# LOC100780325, Uncharacterized protein, Glycine max [I1KIP9]

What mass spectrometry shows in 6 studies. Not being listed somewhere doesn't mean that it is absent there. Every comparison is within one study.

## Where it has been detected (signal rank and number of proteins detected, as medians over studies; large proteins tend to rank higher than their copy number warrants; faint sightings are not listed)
* seed [#560 of 3500 (1 study)]
* root [#1600 of 5500 (1 study)]
* alternative protein food [#1600 of 4300 (1 study)]
* leaf [#1200 of 1900 (3 studies, 430 to 1200)]